== Sus scrofa MFN1 (Mitochondrial mitofusin 1) ==

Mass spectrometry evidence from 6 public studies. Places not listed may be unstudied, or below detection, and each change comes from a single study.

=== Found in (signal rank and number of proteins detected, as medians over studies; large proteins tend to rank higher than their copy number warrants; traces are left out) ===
- granulosa cells; no. 1800 of 3100 (1 study)
- endometrium; no. 3100 of 5100 (1 study)
- anterior pituitary cells; no. 3800 of 6400 (1 study)
- pancreatic ductal organoids; no. 4600 of 8300 (1 study)
- pancreas; no. 4100 of 6000 (1 study)

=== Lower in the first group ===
- 6 months vs 0 months old, large-body Lijiang pigs, in longissimus dorsi muscle of large-body Lijiang pigs: 1.8x (n=3)